Title: Homo sapiens ADP-ribosylation factor-binding protein GGA2 (GGA2) (entries 1 to 242 of 484)

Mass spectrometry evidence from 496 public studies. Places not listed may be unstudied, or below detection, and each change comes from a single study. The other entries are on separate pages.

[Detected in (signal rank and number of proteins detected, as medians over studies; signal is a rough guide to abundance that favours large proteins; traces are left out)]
OPM-2 cells  #850 of 8100 (1 study)
LP-1 cells  #970 of 8100 (1 study)
bronchoalveolar lavage fluid  #1000 of 4600 (1 study)
B cells  #1200 of 4900 (2 studies)
OCI-Ly1 cells  #1500 of 7900 (1 study)
SK-MEL-28 cells  #1800 of 11000 (1 study)
HepAD38 cells  #1200 of 4400 (1 study)
iPSC-derived midbrain progenitor cells  #1500 of 6700 (1 study)
K029A cells  #1500 of 6600 (1 study)
Burkitt lymphoma tumor  #1500 of 4900 (1 study)
KM12SM cells  #1800 of 6700 (1 study)
microglia  #1900 of 7200 (1 study)
Ewing sarcoma cells  #2000 of 7300 (1 study)
JeKo-1 cells  #1800 of 5500 (1 study)
fibroblastic foci  #1300 of 2700 (1 study)
pleura  #1900 of 5500 (1 study)
retinal pigment epithelium  #2100 of 7100 (1 study)
UPMM2 cells  #1400 of 3000 (1 study)
chronic lymphocytic leukemia cells  #1600 of 3800 (3 studies, 1300 to 2000)
SW620 cells  #2100 of 6800 (1 study)
MV4-11 cells  #2100 of 6700 (5 studies, 1600 to 3200)
lymphoma cell lines  #2400 of 9100 (1 study)
iPSC-derived microglia  #2100 of 6500 (3 studies, 1900 to 2300)
ML-2 cells  #2000 of 5800 (1 study)
SNU-387 cells  #2100 of 6300 (2 studies, 570 to 3600)
T2 cells  #1800 of 4700 (1 study)
RC-K8 cells  #2300 of 7800 (1 study)
lentoid bodies  #2500 of 8700 (1 study)
UPMM3 cells  #1500 of 3200 (1 study)
kidney tubulointerstitium  #2200 of 6800 (1 study)
92-1 cells  #1500 of 2900 (1 study)
iPSC-derived macrophages  #2400 of 7200 (2 studies, 2300 to 2500)
monocyte-derived mature dendritic cells  #1700 of 3900 (1 study)
pancreatic islets  #2300 of 6900 (1 study)
NCI-H929 cells  #2600 of 8500 (1 study)
KM12C cells  #2300 of 6800 (1 study)
iPSC-derived retinal pigment epithelium  #2500 of 7600 (1 study)
colorectal tumor  #2900 of 10000 (1 study)
monocyte-derived macrophages  #2200 of 5700 (5 studies, 1300 to 3900)
mature monocyte-derived dendritic cells  #1800 of 3800 (1 study)
HFFF2 cells (Homo sapiens with Human betaherpesvirus 5)  #2400 of 6800 (1 study)
CD4+ CAR-T cells  #2100 of 5100 (1 study)
lung adenocarcinoma cells  #2500 of 7100 (2 studies, 2400 to 2600)
iPS cells  #2000 of 4300 (3 studies, 1800 to 3100)
Ramos cells  #2200 of 5500 (4 studies, 1200 to 3100)
exocrine pancreas  #2400 of 6700 (1 study)
A2780 cells  #2600 of 7300 (3 studies, 1900 to 2900)
VCaP cells  #2500 of 7100 (1 study)
T24 cells  #2600 of 7700 (2 studies, 2400 to 2900)
Ishikawa cells  #2500 of 6800 (1 study)
peripheral blood mononuclear cells  #2300 of 5500 (2 studies, 1300 to 3200)
lymphoblastoid cells  #1800 of 3600 (2 studies, 1600 to 2000)
tonsil  #2200 of 5000 (1 study)
HFFF-TERT fibroblasts (Homo sapiens with human cytomegalovirus)  #2600 of 7300 (1 study)
MM.1S cells  #2500 of 6400 (6 studies, 1900 to 3500)
embryoid bodies  #2600 of 7200 (1 study)
neutrophils  #1600 of 2500 (1 study)
HMC3 cells  #2900 of 8200 (1 study)
UPMD2 cells  #1800 of 3200 (1 study)
hTERT RPE-1 cells  #2800 of 7800 (2 studies, 1500 to 4200)
HT-29 cells  #2900 of 8300 (4 studies, 1100 to 4500)
pancreatic stroma  #2400 of 5300 (1 study)
MOLM-13 cells  #2500 of 5800 (3 studies, 730 to 2600)
BT-549 cells  #2800 of 7200 (2 studies, 2200 to 3400)
HCT-15 cells  #2500 of 5900 (2 studies, 2400 to 2600)
JJN-3 cells  #3000 of 8400 (1 study)
monocyte-derived mature dendritic cells (Homo sapiens with Human alphaherpesvirus 2)  #2000 of 3900 (1 study)
granulosa cells  #2500 of 5700 (1 study)
HepG2 cells  #2700 of 6700 (17 studies, middle half 2300 to 3100)
iPSC-derived astrocytes (Homo sapiens with JC polyomavirus)  #2900 of 7600 (1 study)
MM6 cells  #2600 of 5900 (1 study)
K562 cells  #2800 of 7200 (14 studies, middle half 2500 to 3500)
NALM-6 cells  #3000 of 8100 (1 study)
low-grade serous ovarian carcinoma cell lines  #2500 of 5500 (1 study)
LS180 cells  #3500 of 11000 (1 study)
MD55A3 cells  #3000 of 7700 (1 study)
KM12L4a cells  #2600 of 5600 (1 study)
WM239A cells  #2900 of 7200 (1 study)
hESC-derived organoids  #2900 of 7200 (1 study)
monocyte-derived mature dendritic cells (Homo sapiens with Human alphaherpesvirus 1)  #2100 of 3900 (1 study)
A673 cells  #2600 of 5900 (2 studies, 2400 to 2900)
mature monocyte-derived dendritic cells (Homo sapiens with human herpesvirus 2)  #2100 of 3800 (1 study)
Ewing sarcoma xenograft tumors (Homo sapiens with Mus musculus)  #2600 of 5600 (1 study)
DLD-1 cells  #3300 of 9300 (2 studies, 3000 to 3700)
induced pluripotent stem cells  #3000 of 7700 (14 studies, middle half 2700 to 3800)
exocrine pancreas parenchyma  #2700 of 5900 (1 study)
tumor  #2700 of 6200 (1 study)
PL-21 cells  #2700 of 5700 (1 study)
Hs 578T cells  #2600 of 5500 (1 study)
cardiac microtissues  #1900 of 2800 (1 study)
PLB-985 cells  #2700 of 5900 (1 study)
kidney tubules  #2500 of 5000 (1 study)
bone marrow plasma cells  #2200 of 3900 (1 study)
SK-N-BE(2) cells  #2900 of 6800 (2 studies, 1700 to 4100)
H9 embryonic stem cells  #2400 of 4600 (1 study)
SNU-C5 cells (Homo sapiens with Escherichia coli)  #3500 of 9100 (1 study)
T47D cells  #2800 of 5900 (3 studies, 2000 to 3600)
KURAMOCHI cells  #2600 of 5100 (1 study)
embryonic stem cells  #3100 of 7200 (5 studies, 2200 to 4600)
adrenal gland  #3000 of 6900 (2 studies, 1900 to 4200)
AML cells  #2900 of 6200 (2 studies, 1900 to 3900)
Mono-Mac-6 cells  #2800 of 6000 (1 study)
THP-1 cells  #2900 of 6100 (10 studies, middle half 2300 to 3400)
SNU-C5 cells  #3300 of 8000 (1 study)
HFFF2 cells  #3000 of 6700 (1 study)
OCI-AML2 cells  #2700 of 5200 (2 studies, 2300 to 3100)
SIG-M5 cells  #2800 of 5800 (1 study)
HMy2.C1R cells  #3300 of 7700 (1 study)
U2OS cells  #3200 of 7400 (9 studies, middle half 2700 to 4200)
kidney  #3000 of 6400 (1 study)
SKM-1 cells  #2900 of 6000 (1 study)
Flp-In 293 cells  #3300 of 7700 (1 study)
kidney cortex  #3000 of 6200 (1 study)
pancreatic tumor  #3400 of 8200 (2 studies, 3000 to 3900)
trophectoderm-like cells  #3500 of 8600 (1 study)
SEM cells  #3400 of 8100 (1 study)
mesenchymal stem cells  #3300 of 7500 (1 study)
HEK293T cells  #3000 of 6300 (23 studies, middle half 2600 to 3700)
RD cells  #3400 of 7700 (2 studies, 3300 to 3400)
U937 cells  #2900 of 5800 (5 studies, 1800 to 3800)
H460 cells  #3100 of 6500 (1 study)
OCI-AML5 cells  #2900 of 5900 (1 study)
macrophages  #2300 of 3600 (2 studies, 2000 to 2600)
sperm  #3200 of 6800 (2 studies, 3100 to 3400)
foreskin fibroblasts  #3300 of 7200 (1 study)
pancreatic neuroendocrine neoplasm  #3300 of 7000 (1 study)
melanoma  #3400 of 7400 (2 studies, 2900 to 3900)
HUVEC-CS cells  #3000 of 5900 (1 study)
Mast97 cells  #3700 of 8700 (1 study)
prostate cancer cells  #3900 of 9600 (1 study)
BE(2)-C cells  #3400 of 7400 (1 study)
HEK293 cells  #3400 of 7200 (23 studies, middle half 3100 to 3500)
thyroid gland  #2500 of 4100 (2 studies, 2300 to 2800)
pancreatic cancer cells  #3300 of 7000 (2 studies, 3100 to 3600)
Jurkat cells  #3400 of 7500 (9 studies, middle half 2500 to 4000)
PANC-1 cells  #3500 of 7800 (3 studies, 2300 to 5500)
skin-derived mast cells  #2600 of 4100 (1 study)
breast tumor  #2800 of 4900 (3 studies, 2400 to 3700)
pluripotent stem cells  #3000 of 5600 (1 study)
KCNR cells  #3800 of 8700 (1 study)
H441 cells  #3600 of 7700 (2 studies, 3100 to 4000)
LX-2 cells  #3500 of 7300 (2 studies, 3300 to 3700)
HAP1 cells  #3400 of 7000 (10 studies, middle half 2900 to 3800)
NBL-S cells  #2500 of 3900 (1 study)
kidney tubular epithelial cells  #3900 of 9200 (1 study)
Merkel cell carcinoma xenograft tumor (Homo sapiens with Mus musculus)  #4200 of 11000 (1 study)
ARPE-19 cells  #3700 of 8300 (1 study)
MEL202 R625G-DEG cells  #3600 of 7900 (1 study)
OCI-AML3 cells  #3200 of 6000 (1 study)
lung tumor  #3400 of 6800 (2 studies, 2400 to 4400)
MCF-7 cells  #3400 of 6900 (15 studies, middle half 2700 to 4000)
iPSC-derived cardiomyocytes  #3300 of 6500 (3 studies, 2900 to 4100)
bladder cancer cell lines  #2900 of 4900 (1 study)
HL-60 cells  #3100 of 5700 (3 studies, 1700 to 3400)
KMS-34 cells  #2800 of 4700 (1 study)
HEL cells  #3100 of 5500 (1 study)
iPSC-derived cardiac cells  #3400 of 6800 (1 study)
OVCAR-8 cells  #3200 of 6000 (1 study)
EOL-1 cells  #3200 of 5900 (1 study)
MAST109 cells  #3900 of 8700 (1 study)
U1 cells (Homo sapiens with Human immunodeficiency virus 1)  #3400 of 6400 (1 study)
HCT116 cells  #3400 of 6700 (15 studies, middle half 3000 to 4100)
1321N1 cells  #4400 of 11000 (1 study)
synovial membrane  #3500 of 7000 (1 study)
mature monocyte-derived dendritic cells (Homo sapiens with human herpesvirus 1)  #2600 of 3800 (1 study)
lung microvascular endothelial cells  #2900 of 4600 (1 study)
fibroblasts (Homo sapiens with human cytomegalovirus)  #3500 of 6600 (1 study)
DKFZ-BT66 cells  #3200 of 5700 (1 study)
stem cell-derived cardiomyocyte aggregates  #2700 of 4000 (1 study)
Kasumi-1 cells  #2800 of 4300 (2 studies, 2700 to 2900)
SaOS-2 cells  #3600 of 7000 (1 study)
colon organoids  #3800 of 7500 (1 study)
intestinal epithelial cell monolayers  #3200 of 5500 (1 study)
colorectal cancer organoids  #3500 of 6300 (2 studies, 2500 to 4400)
NB4 cells  #3400 of 6000 (1 study)
LS1034 cells  #3900 of 7900 (1 study)
colon goblet cells  #3600 of 6800 (1 study)
umbilical vein endothelial cells  #3500 of 6500 (1 study)
osteosarcoma cells  #3700 of 7100 (1 study)
GSC456 glioblastoma stem cells  #3700 of 7000 (1 study)
SD-1 cells  #3300 of 5700 (1 study)
EBC-1 cells  #3700 of 7100 (1 study)
SH-SY5Y cells  #3900 of 8000 (10 studies, middle half 3600 to 4000)
SK-N-BE(2)-C cells  #3000 of 4700 (1 study)
ovarian tumor  #3800 of 7300 (3 studies, 2700 to 4300)
iPSC-derived cardiomyocyte differentiation culture  #2900 of 4400 (1 study)
22Rv1 cells  #3500 of 6100 (2 studies, 2700 to 4300)
A-498 cells  #3900 of 7400 (1 study)
HLE-B3 cells  #3100 of 4600 (1 study)
cancer cell lines  #3700 of 6900 (2 studies, 3000 to 4500)
MOLT-4 cells  #3500 of 6100 (1 study)
Huh7 cells  #4100 of 8200 (5 studies, 3400 to 5100)
THP-1 macrophages  #3200 of 5100 (2 studies, 2000 to 4400)
induced hepatocytes  #3500 of 5900 (1 study)
VL-17A cells  #3500 of 6100 (1 study)
PNT1A cells  #3300 of 5300 (1 study)
pancreatic stellate cells  #2900 of 4200 (1 study)
A549 cells  #3900 of 7500 (13 studies, middle half 3500 to 4900)
stem cell-derived cerebral organoids  #3400 of 5600 (1 study)
HCCLM3 cells  #3500 of 5800 (1 study)
HFFF-TERT fibroblasts (Homo sapiens with Human betaherpesvirus 5)  #3800 of 7000 (2 studies, 3700 to 3900)
jejunal enteroids  #3700 of 6700 (1 study)
SK-BR-3 cells  #3400 of 5700 (2 studies, 3400 to 3500)
D283 Med cells  #4500 of 9600 (1 study)
cultured cancer cells  #4200 of 8300 (1 study)
liver metastasis  #3800 of 7000 (1 study)
NCI-H2030 cells  #4100 of 7900 (1 study)
MDA-MB-468 cells  #3800 of 6700 (3 studies, 2000 to 4600)
LNCaP cells  #4100 of 7800 (2 studies, 3100 to 5000)
HEK293A cells  #3000 of 4400 (1 study)
lung  #3900 of 7300 (4 studies, 2700 to 4300)
AC16 cells  #3700 of 6500 (2 studies, 3400 to 4000)
KYSE-270 cells  #4200 of 8300 (1 study)
HEK293 Flp-In cells  #4300 of 8400 (1 study)
HEK293T cells (Homo sapiens with Severe acute respiratory syndrome coronavirus 2)  #3400 of 5200 (1 study)
fibroblasts (Homo sapiens with Murine respirovirus)  #4000 of 7300 (1 study)
giant cell tumor of bone cells  #3900 of 7000 (1 study)
NT2-D1 cells  #3300 of 4800 (1 study)
T cells  #3500 of 5400 (1 study)
BT-474 cells  #3700 of 6100 (3 studies, 3400 to 3700)
MDA-MB-231 cells  #4000 of 7000 (9 studies, middle half 2800 to 4400)
OECM-1 cells  #3900 of 6700 (1 study)
prostate cancer organoids  #4000 of 7100 (1 study)
fibroblasts  #4100 of 7300 (1 study)
Caco-2 cells  #3400 of 5200 (1 study)
SK-MEL-2 cells  #3900 of 6600 (1 study)
Huh7 cells (Homo sapiens with MERS coronavirus)  #4000 of 6900 (1 study)
SK-OV-3 cells  #3300 of 4900 (1 study)
KG-1 cells  #3700 of 6000 (1 study)
HaCaT cells  #4400 of 8400 (3 studies, 3800 to 5900)
iPSC-derived myoblasts  #3600 of 5700 (1 study)
A431 cells  #4300 of 8000 (2 studies, 3800 to 4800)
patient-derived tumoroids  #3900 of 6600 (1 study)
SET-2 cells  #3700 of 5900 (1 study)
KG-1a cells  #3700 of 6000 (1 study)
DKFZ-BT40 cells  #3600 of 5600 (1 study)
SKOV3-IP1 cells  #3900 of 6300 (1 study)
liver  #4000 of 6500 (2 studies, 3100 to 4800)
MCF10A cells  #4500 of 8400 (2 studies, 4000 to 5000)
RKO cells  #4200 of 7300 (3 studies, 4200 to 4500)
dermal microvascular endothelial cells  #4100 of 6700 (2 studies, 3600 to 4600)
SW480 cells  #4100 of 6900 (5 studies, 2400 to 5800)